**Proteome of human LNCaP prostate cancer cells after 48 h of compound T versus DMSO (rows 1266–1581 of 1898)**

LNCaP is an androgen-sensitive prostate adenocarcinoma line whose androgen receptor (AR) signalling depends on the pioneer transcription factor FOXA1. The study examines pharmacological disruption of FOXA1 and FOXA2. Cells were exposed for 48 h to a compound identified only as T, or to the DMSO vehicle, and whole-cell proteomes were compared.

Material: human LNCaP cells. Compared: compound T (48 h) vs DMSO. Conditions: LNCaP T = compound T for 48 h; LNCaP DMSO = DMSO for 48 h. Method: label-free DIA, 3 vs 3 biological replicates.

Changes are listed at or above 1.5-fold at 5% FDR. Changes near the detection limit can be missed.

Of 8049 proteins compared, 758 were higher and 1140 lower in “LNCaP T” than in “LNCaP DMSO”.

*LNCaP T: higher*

| gene | name | fold change | replicates agreeing | q |
| --- | --- | --- | --- | --- |
| ZNRF2 | E3 ubiquitin-protein ligase ZNRF2 | 1.6x | 3/3 | 0.0003 |
| GSTK1 | Glutathione S-transferase kappa 1 | 1.6x | 3/3 | 3e-05 |
| INPP5K | Inositol polyphosphate 5-phosphatase K | 1.6x | 3/3 | 3e-05 |
| ACOX3 | Peroxisomal acyl-coenzyme A oxidase 3 | 1.6x | 3/3 | 4e-06 |
| LMNB2 | Lamin-B2 | 1.6x | 3/3 | 4e-05 |
| ATP5F1D | ATP synthase F(1) complex subunit delta, mitochondrial | 1.6x | 3/3 | 2e-05 |
| OXSM | 3-oxoacyl-[acyl-carrier-protein] synthase, mitochondrial | 1.6x | 3/3 | 2e-05 |
| BNIP1 | Vesicle transport protein SEC20 | 1.6x | 3/3 | 0.0001 |
| TACC2 | Transforming acidic coiled-coil-containing protein 2 | 1.6x | 3/3 | 1e-05 |
| DHCR7 | 7-dehydrocholesterol reductase | 1.6x | 3/3 | 0.0002 |
| IDNK | Probable gluconokinase | 1.6x | 3/3 | 0.003 |
| TXNDC11 | Thioredoxin domain-containing protein 11 | 1.6x | 3/3 | 0.0002 |
| ZDHHC6 | Palmitoyltransferase ZDHHC6 | 1.6x | 3/3 | 0.0002 |
| DAGLB | Diacylglycerol lipase-beta | 1.6x | 3/3 | 6e-05 |
| SFXN3 | Sideroflexin-3 | 1.6x | 3/3 | 0.0001 |
| MYEF2 | Myelin expression factor 2 | 1.6x | 3/3 | 7e-06 |
| IDH2 | Isocitrate dehydrogenase [NADP], mitochondrial | 1.6x | 3/3 | 2e-05 |
| BCAP31 | B-cell receptor-associated protein 31 | 1.6x | 3/3 | 2e-05 |
| CALU | Calumenin | 1.5x | 3/3 | 8e-06 |
| EXOG | Nuclease EXOG, mitochondrial | 1.5x | 3/3 | 0.0003 |
| VAPA | Vesicle-associated membrane protein-associated protein A | 1.5x | 3/3 | 0.0002 |
| TBC1D20 | TBC1 domain family member 20 | 1.5x | 3/3 | 0.0004 |
| ME2 | NAD-dependent malic enzyme, mitochondrial | 1.5x | 3/3 | 1e-05 |
| ST3GAL1 | CMP-N-acetylneuraminate-beta-galactosamide-alpha-2,3-sialyltransferase 1 | 1.5x | 3/3 | 5e-05 |
| MFSD5 | Molybdate-anion transporter | 1.5x | 3/3 | 0.0002 |
| FBL | rRNA 2'-O-methyltransferase fibrillarin | 1.5x | 3/3 | 7e-06 |
| CAMK2D | Calcium/calmodulin-dependent protein kinase type II subunit delta | 1.5x | 3/3 | 6e-05 |
| SIRT3 | NAD-dependent protein deacetylase sirtuin-3, mitochondrial | 1.5x | 3/3 | 2e-05 |
| WARS2 | Tryptophan--tRNA ligase, mitochondrial | 1.5x | 3/3 | 7e-05 |
| PNPLA6 | Patatin-like phospholipase domain-containing protein 6 | 1.5x | 3/3 | 1e-05 |
| PARS2 | Probable proline--tRNA ligase, mitochondrial | 1.5x | 3/3 | 2e-05 |
| B3GALT6 | Beta-1,3-galactosyltransferase 6 | 1.5x | 3/3 | 0.0001 |
| CDS1 | Phosphatidate cytidylyltransferase 1 | 1.5x | 3/3 | 0.002 |
| BCL2L13 | Bcl-2-like protein 13 | 1.5x | 3/3 | 3e-05 |
| GPR107 | Protein GPR107 | 1.5x | 3/3 | 1e-05 |
| MFSD6 | Major facilitator superfamily domain-containing protein 6 | 1.5x | 3/3 | 0.0005 |
| RAB6A | Ras-related protein Rab-6A | 1.5x | 3/3 | 0.002 |
| TMEM62 | Transmembrane protein 62 | 1.5x | 3/3 | 0.0002 |
| NDUFB8 | NADH dehydrogenase [ubiquinone] 1 beta subcomplex subunit 8, mitochondrial | 1.5x | 3/3 | 0.0001 |
| PDIA4 | Protein disulfide-isomerase A4 | 1.5x | 3/3 | 2e-05 |
| TMEM120A | Transmembrane protein 120A | 1.5x | 3/3 | 0.0001 |
| ETFB | Electron transfer flavoprotein subunit beta | 1.5x | 3/3 | 2e-05 |
| THEM4 | Acyl-coenzyme A thioesterase THEM4 | 1.5x | 3/3 | 2e-05 |
| HINT2 | Adenosine 5'-monophosphoramidase HINT2 | 1.5x | 3/3 | 5e-05 |
| MAGT1 | Dolichyl-diphosphooligosaccharide--protein glycosyltransferase subunit MAGT1 | 1.5x | 3/3 | 0.0006 |
| DNAJC3 | DnaJ homolog subfamily C member 3 | 1.5x | 3/3 | 0.0003 |
| SLC38A10 | Solute carrier family 38 member 10 | 1.5x | 3/3 | 7e-05 |
| TMEM33 | Transmembrane protein 33 | 1.5x | 3/3 | 3e-05 |
| EBP | 3-beta-hydroxysteroid-Delta(8),Delta(7)-isomerase | 1.5x | 3/3 | 0.007 |
| RNASEL | 2-5A-dependent ribonuclease | 1.5x | 3/3 | 0.0007 |
| PAOX | Peroxisomal N(1)-acetyl-spermine/spermidine oxidase | 1.5x | 3/3 | 0.0006 |
| ZFYVE1 | Zinc finger FYVE domain-containing protein 1 | 1.5x | 3/3 | 4e-05 |
| DMAC2L | ATP synthase subunit s, mitochondrial | 1.5x | 3/3 | 0.0001 |
| TMX1 | Thioredoxin-related transmembrane protein 1 | 1.5x | 3/3 | 8e-05 |
| UGT1A3 | UDP-glucuronosyltransferase 1A3 | 1.5x | 3/3 | 0.0003 |
| RAE1 | mRNA export factor RAE1 | 1.5x | 3/3 | 6e-06 |
| MT-ATP6 | ATP synthase F(0) complex subunit a | 1.5x | 3/3 | 0.0003 |
| LRCH1 | Leucine-rich repeat and calponin homology domain-containing protein 1 | 1.5x | 3/3 | 0.001 |
| CANT1 | Soluble calcium-activated nucleotidase 1 | 1.5x | 3/3 | 6e-06 |
| SDF2L1 | Stromal cell-derived factor 2-like protein 1 | 1.5x | 3/3 | 6e-05 |
| DARS2 | Aspartate--tRNA ligase, mitochondrial | 1.5x | 3/3 | 7e-06 |
| SUN1 | SUN domain-containing protein 1 | 1.5x | 3/3 | 1e-05 |
| C1QBP | Complement component 1 Q subcomponent-binding protein, mitochondrial | 1.5x | 3/3 | 9e-05 |
| UBXN4 | UBX domain-containing protein 4 | 1.5x | 3/3 | 0.0002 |
| SUCLG1 | Succinate--CoA ligase [ADP/GDP-forming] subunit alpha, mitochondrial | 1.5x | 3/3 | 3e-05 |
| MTRES1 | Mitochondrial transcription rescue factor 1 | 1.5x | 3/3 | 0.002 |
| RIOK3 | Serine/threonine-protein kinase RIO3 | 1.5x | 3/3 | 1e-05 |
| MRPL11 | Large ribosomal subunit protein uL11m | 1.5x | 3/3 | 1e-05 |
| LNPK | Endoplasmic reticulum junction formation protein lunapark | 1.5x | 3/3 | 9e-06 |
| MRPL35 | Large ribosomal subunit protein bL35m | 1.5x | 3/3 | 0.002 |
| ACOT2 | Acyl-coenzyme A thioesterase 2, mitochondrial | 1.5x | 3/3 | 2e-05 |
| NAGA | Alpha-N-acetylgalactosaminidase | 1.5x | 3/3 | 5e-06 |
| ITFG1 | T-cell immunomodulatory protein | 1.5x | 3/3 | 6e-06 |
| POR | NADPH--cytochrome P450 reductase | 1.5x | 3/3 | 2e-05 |
| SLC38A1 | Sodium-coupled neutral amino acid symporter 1 | 1.5x | 3/3 | 0.0004 |
| EPHX1 | Epoxide hydrolase 1 | 1.5x | 3/3 | 7e-05 |
| SLC6A9 | Sodium- and chloride-dependent glycine transporter 1 | 1.5x | 3/3 | 0.0007 |
| BCKDHB | 2-oxoisovalerate dehydrogenase subunit beta, mitochondrial | 1.5x | 3/3 | 1e-05 |
| OXCT1 | Succinyl-CoA:3-ketoacid coenzyme A transferase 1, mitochondrial | 1.5x | 3/3 | 0.0002 |
| IARS2 | Isoleucine--tRNA ligase, mitochondrial | 1.5x | 3/3 | 6e-06 |
| SUPV3L1 | ATP-dependent RNA helicase SUPV3L1, mitochondrial | 1.5x | 3/3 | 5e-06 |
| COA1 | Cytochrome c oxidase assembly factor 1 homolog | 1.5x | 3/3 | 0.003 |
| VEZT | Vezatin | 1.5x | 3/3 | 0.0003 |
| SLC25A10 | Mitochondrial dicarboxylate carrier | 1.5x | 3/3 | 7e-06 |
| FMR1 | Fragile X messenger ribonucleoprotein 1 | 1.5x | 3/3 | 0.0001 |
| POFUT2 | GDP-fucose protein O-fucosyltransferase 2 | 1.5x | 3/3 | 2e-05 |
| GUK1 | Guanylate kinase | 1.5x | 3/3 | 1e-05 |
| ABAT | 4-aminobutyrate aminotransferase, mitochondrial | 1.5x | 3/3 | 1e-05 |
| DNAJC19 | Mitochondrial import inner membrane translocase subunit TIM14 | 1.5x | 3/3 | 0.0006 |
| SEL1L | Protein sel-1 homolog 1 | 1.5x | 3/3 | 3e-05 |
| STAG3 | Cohesin subunit SA-3 | 1.5x | 3/3 | 0.02 |
| CNPY3 | Protein canopy homolog 3 | 1.5x | 3/3 | 6e-05 |
| MLYCD | Malonyl-CoA decarboxylase, mitochondrial | 1.5x | 3/3 | 4e-05 |
| CNPY2 | Protein canopy homolog 2 | 1.5x | 3/3 | 1e-05 |
| SOD2 | Superoxide dismutase [Mn], mitochondrial | 1.5x | 3/3 | 0.0003 |
| TAP2 | Antigen peptide transporter 2 | 1.5x | 3/3 | 0.003 |
| TTC39B | Tetratricopeptide repeat protein 39B | 1.5x | 3/3 | 6e-05 |
| GDPD3 | Lysophospholipase D GDPD3 | 1.5x | 3/3 | 0.003 |
| TXNDC12 | Thioredoxin domain-containing protein 12 | 1.5x | 3/3 | 0.0003 |
| BDH1 | D-beta-hydroxybutyrate dehydrogenase, mitochondrial | 1.5x | 3/3 | 8e-06 |
| TAPBP | Tapasin | 1.5x | 3/3 | 4e-05 |
| VTI1A | Vesicle transport through interaction with t-SNAREs homolog 1A | 1.5x | 3/3 | 0.0002 |
| CPT2 | Carnitine O-palmitoyltransferase 2, mitochondrial | 1.5x | 3/3 | 1e-05 |
| TMEM65 | Transmembrane protein 65 | 1.5x | 3/3 | 0.0003 |
| SLC27A2 | Long-chain fatty acid transport protein 2 | 1.5x | 3/3 | 2e-05 |
| NARS2 | Asparaginyl-tRNA synthetase | 1.5x | 3/3 | 2e-05 |
| ETFA | Electron transfer flavoprotein subunit alpha, mitochondrial | 1.5x | 3/3 | 5e-06 |
| ASAH1 | Acid ceramidase | 1.5x | 3/3 | 6e-06 |
| FH | Fumarate hydratase, mitochondrial | 1.5x | 3/3 | 0.0005 |
| MDM1 | Nuclear protein MDM1 | 1.5x | 2/2 | 0.01 |
| ALG5 | Dolichyl-phosphate beta-glucosyltransferase | 1.5x | 3/3 | 0.0001 |
| RHBDD1 | Rhomboid-related protein 4 | 1.5x | 3/3 | 0.0002 |
| OSBPL6 | Oxysterol-binding protein-related protein 6 | 1.5x | 3/3 | 0.01 |
| RDH11 | Retinol dehydrogenase 11 | 1.5x | 3/3 | 1e-05 |
| HDGFL3 | Hepatoma-derived growth factor-related protein 3 | 1.5x | 3/3 | 0.0004 |
| SLC12A4 | Solute carrier family 12 member 4 | 1.5x | 3/3 | 0.04 |
| RETREG3 | Reticulophagy regulator 3 | 1.5x | 3/3 | 0.0002 |
| WFS1 | Wolframin | 1.5x | 3/3 | 2e-05 |
| GNS | N-acetylglucosamine-6-sulfatase | 1.5x | 3/3 | 1e-05 |
| SCAMP4 | Secretory carrier-associated membrane protein 4 | 1.5x | 3/3 | 0.01 |
| MTIF3 | Translation initiation factor IF-3, mitochondrial | 1.5x | 3/3 | 0.001 |
| RAB8B | Ras-related protein Rab-8B | 1.5x | 3/3 | 0.0003 |
| ACO2 | Aconitate hydratase, mitochondrial | 1.5x | 3/3 | 1e-05 |
| SRPRA | Signal recognition particle receptor subunit alpha | 1.5x | 3/3 | 4e-05 |
| MESD | LRP chaperone MESD | 1.5x | 3/3 | 2e-05 |
| EMC1 | ER membrane protein complex subunit 1 | 1.5x | 3/3 | 2e-05 |
| RMND1 | Required for meiotic nuclear division protein 1 homolog | 1.5x | 3/3 | 3e-05 |
| CAPN5 | Calpain-5 | 1.5x | 3/3 | 0.0006 |
| PIGX | GPI alpha-1,4-mannosyltransferase I, stabilizing subunit | 1.5x | 3/3 | 0.0003 |
| BSDC1 | BSD domain-containing protein 1 | 1.5x | 3/3 | 0.0005 |
| MAT1A | S-adenosylmethionine synthase isoform type-1 | 1.5x | 3/3 | 0.0005 |
| DLAT | Dihydrolipoyllysine-residue acetyltransferase component of pyruvate dehydrogenase complex, mitochondrial | 1.5x | 3/3 | 1e-05 |
| ZDHHC3 | Palmitoyltransferase ZDHHC3 | 1.5x | 3/3 | 0.001 |
| DHODH | Dihydroorotate dehydrogenase (quinone), mitochondrial | 1.5x | 3/3 | 1e-05 |
| MGST3 | Glutathione S-transferase 3, mitochondrial | 1.5x | 3/3 | 0.0005 |
| NSDHL | Sterol-4-alpha-carboxylate 3-dehydrogenase, decarboxylating | 1.5x | 3/3 | 5e-05 |
| CCDC127 | Coiled-coil domain-containing protein 127 | 1.5x | 3/3 | 7e-05 |
| SART3 | Spliceosome associated factor 3, U4/U6 recycling protein | 1.5x | 3/3 | 1e-05 |
| SUCLA2 | Succinate--CoA ligase [ADP-forming] subunit beta, mitochondrial | 1.5x | 3/3 | 3e-05 |
| MMAB | Corrinoid adenosyltransferase MMAB | 1.5x | 3/3 | 0.0002 |
| SEC63 | Translocation protein SEC63 homolog | 1.5x | 3/3 | 8e-06 |
| SDHC | Succinate dehydrogenase cytochrome b560 subunit, mitochondrial | 1.5x | 3/3 | 0.01 |
| DGLUCY | D-glutamate cyclase, mitochondrial | 1.5x | 3/3 | 6e-05 |
| IMMT | MICOS complex subunit MIC60 | 1.5x | 3/3 | 1e-05 |
| MTX2 | Metaxin-2 | 1.5x | 3/3 | 1e-05 |
| FAHD1 | Oxaloacetate tautomerase FAHD1, mitochondrial | 1.5x | 3/3 | 9e-05 |
| ABHD3 | Phospholipase ABHD3 | 1.5x | 3/3 | 0.02 |
| NDST1 | Bifunctional heparan sulfate N-deacetylase/N-sulfotransferase 1 | 1.5x | 3/3 | 0.0005 |
| HLCS | Biotin--protein ligase | 1.5x | 3/3 | 7e-05 |
| PDIA5 | Protein disulfide-isomerase A5 | 1.5x | 3/3 | 6e-06 |
| PEX26 | Peroxisome assembly protein 26 | 1.5x | 3/3 | 0.03 |
| RMDN3 | Regulator of microtubule dynamics protein 3 | 1.5x | 3/3 | 2e-05 |
| ADPGK | ADP-dependent glucokinase | 1.5x | 3/3 | 2e-05 |
| LPGAT1 | Acyl-CoA:lysophosphatidylglycerol acyltransferase 1 | 1.5x | 3/3 | 0.0002 |

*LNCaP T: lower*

| gene | protein name | fold change | replicates agreeing | q |
| --- | --- | --- | --- | --- |
| CCDC92 | Coiled-coil domain-containing protein 92 | 1.8x | 2/2 | 0.004 |
| ERCC6L | DNA excision repair protein ERCC-6-like | 1.8x | 3/3 | 2e-06 |
| VGLL4 | Transcription cofactor vestigial-like protein 4 | 1.8x | 3/3 | 9e-05 |
| PSME3IP1 | PSME3-interacting protein | 1.8x | 3/3 | 0.0004 |
| TWSG1 | Twisted gastrulation protein homolog 1 | 1.8x | 3/3 | 0.0004 |
| NEU1 | Sialidase-1 | 1.8x | 3/3 | 1e-05 |
| CD9 | CD9 antigen | 1.8x | 3/3 | 0.002 |
| POLR2G | DNA-directed RNA polymerase II subunit RPB7 | 1.8x | 3/3 | 5e-06 |
| ADI1 | Acireductone dioxygenase | 1.8x | 3/3 | 5e-06 |
| UNC119 | Protein unc-119 homolog A | 1.8x | 3/3 | 0.0006 |
| TTC8 | Tetratricopeptide repeat protein 8 | 1.8x | 3/3 | 3e-05 |
| SAMTOR | S-adenosylmethionine sensor upstream of mTORC1 | 1.8x | 3/3 | 0.0001 |
| CHD8 | Chromodomain-helicase-DNA-binding protein 8 | 1.8x | 3/3 | 7e-06 |
| ACVR1B | Activin receptor type-1B | 1.8x | 3/3 | 0.0008 |
| SLC35E1 | Solute carrier family 35 member E1 | 1.8x | 3/3 | 2e-05 |
| ELMO2 | Engulfment and cell motility protein 2 | 1.8x | 3/3 | 0.0001 |
| NAV1 | Neuron navigator 1 | 1.8x | 3/3 | 3e-05 |
| AP5B1 | AP-5 complex subunit beta-1 | 1.8x | 3/3 | 3e-05 |
| TNRC6A | Trinucleotide repeat-containing gene 6A protein | 1.8x | 3/3 | 0.0001 |
| PKN1 | Serine/threonine-protein kinase N1 | 1.8x | 3/3 | 1e-06 |
| ADD1 | Alpha-adducin | 1.8x | 3/3 | 3e-06 |
| SHROOM1 | Protein Shroom1 | 1.8x | 3/3 | 2e-05 |
| SLC39A10 | Zinc transporter ZIP10 | 1.8x | 3/3 | 6e-05 |
| NCOR2 | Nuclear receptor corepressor 2 | 1.8x | 3/3 | 1e-05 |
| PCDHB5 | Protocadherin beta-5 | 1.8x | 3/3 | 0.0003 |
| CILK1 | Serine/threonine-protein kinase ICK | 1.8x | 3/3 | 0.0001 |
| POLR2B | DNA-directed RNA polymerase II subunit RPB2 | 1.8x | 3/3 | 3e-06 |
| PEG3 | Paternally-expressed gene 3 protein | 1.8x | 2/2 | 0.0009 |
| POLA2 | DNA polymerase alpha subunit B | 1.8x | 3/3 | 2e-05 |
| KIF11 | Kinesin-like protein KIF11 | 1.8x | 3/3 | 3e-06 |
| CPTP | Ceramide-1-phosphate transfer protein | 1.8x | 3/3 | 9e-06 |
| SKA1 | SKA complex subunit 1 | 1.8x | 3/3 | 0.0002 |
| UBE2F | NEDD8-conjugating enzyme UBE2F | 1.8x | 3/3 | 1e-05 |
| DDX5 | Probable ATP-dependent RNA helicase DDX5 | 1.8x | 3/3 | 1e-05 |
| C12orf57 | Protein C10 | 1.8x | 3/3 | 2e-05 |
| C6orf132 | Uncharacterized protein C6orf132 | 1.8x | 3/3 | 5e-05 |
| GAK | Cyclin-G-associated kinase | 1.8x | 3/3 | 2e-06 |
| NCDN | Neurochondrin | 1.8x | 3/3 | 2e-06 |
| CHCHD5 | Coiled-coil-helix-coiled-coil-helix domain-containing protein 5 | 1.8x | 3/3 | 2e-05 |
| MEA1 | Male-enhanced antigen 1 | 1.8x | 3/3 | 4e-05 |
| TDG | G/T mismatch-specific thymine DNA glycosylase | 1.8x | 3/3 | 1e-05 |
| CSNK1D | Casein kinase I isoform delta | 1.8x | 3/3 | 5e-05 |
| SSBP4 | Single-stranded DNA-binding protein 4 | 1.8x | 3/3 | 2e-05 |
| GINS2 | DNA replication complex GINS protein PSF2 | 1.8x | 3/3 | 0.0007 |
| PIAS1 | E3 SUMO-protein ligase PIAS1 | 1.8x | 3/3 | 0.0003 |
| AFF1 | AF4/FMR2 family member 1 | 1.8x | 3/3 | 0.001 |
| WRAP53 | Telomerase Cajal body protein 1 | 1.8x | 3/3 | 7e-05 |
| MEX3C | RNA-binding E3 ubiquitin-protein ligase MEX3C | 1.8x | 3/3 | 0.001 |
| MASTL | Serine/threonine-protein kinase greatwall | 1.8x | 3/3 | 0.0002 |
| PPP2R5C | Serine/threonine-protein phosphatase 2A 56 kDa regulatory subunit gamma isoform | 1.8x | 3/3 | 4e-05 |
| TONSL | Tonsoku-like protein | 1.8x | 3/3 | 9e-05 |
| CTSL | Procathepsin L | 1.8x | 3/3 | 5e-05 |
| ATRIP | ATR-interacting protein | 1.8x | 3/3 | 0.0002 |
| NAF1 | H/ACA ribonucleoprotein complex non-core subunit NAF1 | 1.8x | 3/3 | 6e-05 |
| ZNF460 | Zinc finger protein 460 | 1.8x | 3/3 | 8e-06 |
| ASF1A | Histone chaperone ASF1A | 1.8x | 3/3 | 3e-05 |
| SIPA1 | Signal-induced proliferation-associated protein 1 | 1.8x | 3/3 | 0.006 |
| PPP2R1B | Serine/threonine-protein phosphatase 2A 65 kDa regulatory subunit A beta isoform | 1.8x | 3/3 | 1e-05 |
| PTP4A3 | Protein tyrosine phosphatase type IVA 3 | 1.8x | 2/2 | 0.004 |
| CDCA3 | Cell division cycle-associated protein 3 | 1.8x | 2/2 | 0.006 |
| DVL1 | Segment polarity protein dishevelled homolog DVL-1 | 1.8x | 3/3 | 3e-05 |
| LSM14B | Protein LSM14 homolog B | 1.8x | 3/3 | 2e-05 |
| HAT1 | Histone acetyltransferase type B catalytic subunit | 1.8x | 3/3 | 1e-06 |
| TOP2A | DNA topoisomerase 2-alpha | 1.8x | 3/3 | 0.0001 |
| TENT2 | Poly(A) RNA polymerase GLD2 | 1.8x | 3/3 | 0.001 |
| GPATCH2 | G patch domain-containing protein 2 | 1.8x | 3/3 | 0.0002 |
| DNAL1 | Dynein axonemal light chain 1 | 1.8x | 3/3 | 3e-05 |
| TRAPPC4 | Trafficking protein particle complex subunit 4 | 1.8x | 3/3 | 4e-06 |
| C16orf87 | UPF0547 protein C16orf87 | 1.8x | 2/2 | 0.0002 |
| SPC25 | Kinetochore protein Spc25 | 1.8x | 3/3 | 3e-06 |
| KIF1B | Kinesin-like protein KIF1B | 1.8x | 3/3 | 8e-05 |
| ZNF468 | Zinc finger protein 468 | 1.8x | 2/2 | 0.04 |
| THAP4 | Peroxynitrite isomerase THAP4 | 1.8x | 3/3 | 0.0001 |
| CENPU | Centromere protein U | 1.8x | 3/3 | 4e-05 |
| RPS4Y1 | Small ribosomal subunit protein eS4, Y isoform 1 | 1.8x | 3/3 | 4e-06 |
| GINS1 | DNA replication complex GINS protein PSF1 | 1.8x | 3/3 | 1e-05 |
| TENT4B | Terminal nucleotidyltransferase 4B | 1.8x | 3/3 | 5e-05 |
| UBE3B | Ubiquitin-protein ligase E3B | 1.8x | 3/3 | 0.0002 |
| MPP2 | MAGUK p55 subfamily member 2 | 1.8x | 3/3 | 3e-05 |
| MAD2L1BP | MAD2L1-binding protein | 1.8x | 3/3 | 0.0002 |
| PKIB | cAMP-dependent protein kinase inhibitor beta | 1.8x | 3/3 | 0.0002 |
| LRG1 | Leucine-rich alpha-2-glycoprotein | 1.8x | 2/2 | 0.004 |
| PPP1R15B | Protein phosphatase 1 regulatory subunit 15B | 1.8x | 2/2 | 0.0008 |
| FZD6 | Frizzled-6 | 1.8x | 3/3 | 4e-06 |
| EDF1 | Endothelial differentiation-related factor 1 | 1.8x | 3/3 | 5e-06 |
| PBX3 | Pre-B-cell leukemia transcription factor 3 | 1.8x | 2/2 | 0.004 |
| PIK3R3 | Phosphatidylinositol 3-kinase regulatory subunit gamma | 1.8x | 3/3 | 2e-05 |
| CKAP2 | Cytoskeleton-associated protein 2 | 1.8x | 3/3 | 1e-05 |
| BOLA1 | BolA-like protein 1 | 1.8x | 3/3 | 0.0001 |
| THAP11 | THAP domain-containing protein 11 | 1.8x | 3/3 | 4e-05 |
| ZNF692 | Zinc finger protein 692 | 1.8x | 3/3 | 0.0003 |
| REST | RE1-silencing transcription factor | 1.8x | 3/3 | 0.002 |
| GON4L | GON-4-like protein | 1.8x | 3/3 | 9e-05 |
| PRIM1 | DNA primase small subunit | 1.8x | 3/3 | 7e-06 |
| EFNA5 | Ephrin-A5 | 1.8x | 3/3 | 0.0001 |
| MOCS1 | Molybdenum cofactor biosynthesis protein 1 | 1.8x | 3/3 | 5e-05 |
| NECTIN2 | Nectin-2 | 1.8x | 3/3 | 7e-06 |
| DGCR2 | Integral membrane protein DGCR2/IDD | 1.8x | 2/2 | 0.01 |
| DNAJA1 | DnaJ homolog subfamily A member 1 | 1.8x | 3/3 | 2e-06 |
| SUPT6H | Transcription elongation factor SPT6 | 1.8x | 3/3 | 2e-06 |
| RAD17 | Cell cycle checkpoint protein RAD17 | 1.8x | 3/3 | 1e-05 |
| CTSF | Cathepsin F | 1.8x | 3/3 | 0.0001 |
| MPHOSPH9 | M-phase phosphoprotein 9 | 1.8x | 2/2 | 0.001 |
| CYB5D2 | Neuferricin | 1.8x | 3/3 | 0.003 |
| ALKBH3 | Alpha-ketoglutarate-dependent dioxygenase alkB homolog 3 | 1.8x | 3/3 | 1e-05 |
| SLC39A6 | Zinc transporter ZIP6 | 1.7x | 3/3 | 6e-05 |
| EIF2AK1 | Eukaryotic translation initiation factor 2-alpha kinase 1 | 1.7x | 2/2 | 0.001 |
| PDCL | Phosducin-like protein | 1.7x | 3/3 | 4e-06 |
| USP32 | Ubiquitin carboxyl-terminal hydrolase 32 | 1.7x | 2/2 | 0.0002 |
| NCAPH2 | Condensin-2 complex subunit H2 | 1.7x | 3/3 | 4e-05 |
| TDRP | Testis development-related protein | 1.7x | 3/3 | 7e-05 |
| NR1H2 | Oxysterols receptor LXR-beta | 1.7x | 3/3 | 0.001 |
| REEP3 | Receptor expression-enhancing protein 3 | 1.7x | 3/3 | 0.0001 |
| EIF1AD | Probable RNA-binding protein EIF1AD | 1.7x | 3/3 | 0.0003 |
| BAZ1A | Bromodomain adjacent to zinc finger domain protein 1A | 1.7x | 3/3 | 6e-05 |
| MED29 | Mediator of RNA polymerase II transcription subunit 29 | 1.7x | 3/3 | 0.0004 |
| IPO8 | Importin-8 | 1.7x | 3/3 | 3e-06 |
| CASTOR2 | Cytosolic arginine sensor for mTORC1 subunit 2 | 1.7x | 3/3 | 2e-05 |
| BICD2 | Protein bicaudal D homolog 2 | 1.7x | 3/3 | 2e-05 |
| PI4KA | Phosphatidylinositol 4-kinase alpha | 1.7x | 3/3 | 3e-06 |
| GAGE12B/GAGE12H/GAGE12J/… | G antigen 12B/C/D/E | 1.7x | 3/3 | 0.0004 |
| TTC21B | Tetratricopeptide repeat protein 21B | 1.7x | 3/3 | 5e-06 |
| POLE2 | DNA polymerase epsilon subunit 2 | 1.7x | 3/3 | 8e-05 |
| TRIM11 | E3 ubiquitin-protein ligase TRIM11 | 1.7x | 3/3 | 0.005 |
| SLC44A2 | Choline transporter-like protein 2 | 1.7x | 3/3 | 0.001 |
| WHAMM | WASP homolog-associated protein with actin, membranes and microtubules | 1.7x | 3/3 | 0.001 |
| HSPBP1 | Hsp70-binding protein 1 | 1.7x | 3/3 | 5e-06 |
| TLE3 | Transducin-like enhancer protein 3 | 1.7x | 3/3 | 4e-06 |
| TRAPPC5 | Trafficking protein particle complex subunit 5 | 1.7x | 3/3 | 0.0004 |
| NRDC | Nardilysin | 1.7x | 3/3 | 2e-06 |
| MARCHF6 | E3 ubiquitin-protein ligase MARCHF6 | 1.7x | 3/3 | 0.002 |
| SMG7 | Nonsense-mediated mRNA decay factor SMG7 | 1.7x | 3/3 | 1e-05 |
| CCDC117 | Coiled-coil domain-containing protein 117 | 1.7x | 3/3 | 1e-05 |
| KHDC4 | KH homology domain-containing protein 4 | 1.7x | 3/3 | 0.0004 |
| APOBEC3B | DNA dC->dU-editing enzyme APOBEC-3B | 1.7x | 3/3 | 6e-05 |
| EGFL7 | Epidermal growth factor-like protein 7 | 1.7x | 3/3 | 0.001 |
| VRK2 | Serine/threonine-protein kinase VRK2 | 1.7x | 3/3 | 6e-06 |
| DIMT1 | Dimethyladenosine transferase | 1.7x | 3/3 | 1e-05 |
| L3MBTL3 | Lethal(3)malignant brain tumor-like protein 3 | 1.7x | 3/3 | 9e-05 |
| STAT3 | Signal transducer and activator of transcription 3 | 1.7x | 3/3 | 1e-05 |
| PIK3AP1 | Phosphoinositide 3-kinase adapter protein 1 | 1.7x | 2/2 | 0.03 |
| AMMECR1 | Nuclear protein AMMECR1 | 1.7x | 3/3 | 0.0001 |
| GRB2 | Growth factor receptor-bound protein 2 | 1.7x | 3/3 | 2e-05 |
| PANK1 | Pantothenate kinase 1 | 1.7x | 3/3 | 0.0002 |
| CLUH | Clustered mitochondria protein homolog | 1.7x | 3/3 | 4e-06 |
| MOB3A | MOB kinase activator 3A | 1.7x | 3/3 | 0.003 |
| CREBBP | CREB-binding protein | 1.7x | 3/3 | 0.0001 |
| TNFAIP8 | Tumor necrosis factor alpha-induced protein 8 | 1.7x | 2/2 | 0.04 |
| POLR3K | DNA-directed RNA polymerase III subunit RPC10 | 1.7x | 3/3 | 0.0001 |
| CHKA | Choline kinase alpha | 1.7x | 3/3 | 1e-05 |
| PROM2 | Prominin-2 | 1.7x | 3/3 | 0.0002 |
| PHETA1 | Sesquipedalian-1 | 1.7x | 3/3 | 0.004 |
| RIMS1 | Regulating synaptic membrane exocytosis protein 1 | 1.7x | 3/3 | 0.0001 |
| DENND1A | DENN domain-containing protein 1A | 1.7x | 2/2 | 0.001 |
| TRIM14 | Tripartite motif-containing protein 14 | 1.7x | 3/3 | 2e-05 |
| RHPN2 | Rhophilin-2 | 1.7x | 3/3 | 8e-06 |
| BCL9L | B-cell CLL/lymphoma 9-like protein | 1.7x | 3/3 | 2e-05 |
| YTHDF2 | YTH domain-containing family protein 2 | 1.7x | 3/3 | 3e-06 |
| BTBD9 | BTB/POZ domain-containing protein 9 | 1.7x | 3/3 | 0.0002 |
| ABCA12 | Glucosylceramide transporter ABCA12 | 1.7x | 2/2 | 0.01 |
| MGMT | Methylated-DNA--protein-cysteine methyltransferase | 1.7x | 3/3 | 1e-05 |
| ARF5 | ADP-ribosylation factor 5 | 1.7x | 3/3 | 2e-05 |